# Sister chromatid cohesion protein DCC1 (CELE_K09H9.2), Caenorhabditis elegans

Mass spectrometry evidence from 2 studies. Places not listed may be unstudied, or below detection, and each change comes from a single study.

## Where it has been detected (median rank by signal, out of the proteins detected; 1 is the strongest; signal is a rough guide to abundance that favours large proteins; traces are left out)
• young adult | no. 2900 of 5400 (1 study)

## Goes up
• cisplatin (300 ug/ml, 6 h) vs untreated, in 1-day-old adult Caenorhabditis elegans wild-type worms: 1.9× (n=4)
• cisplatin (300 ug/ml, 6 h) vs untreated, in sek-1 mutants, in 1-day-old adult Caenorhabditis elegans sek-1 mutant worms: 1.6× (n=4)

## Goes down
• UV-B (60 mJ/cm2, 6 h) vs mock treatment, in whole L1 larvae of Caenorhabditis elegans (wild type N2): 1.6× (n=5)
• UV-B (60 mJ/cm2, 6 h) vs mock treatment, in whole L1 larvae of Caenorhabditis elegans lin-52(n771) mutants: 1.9× (n=5)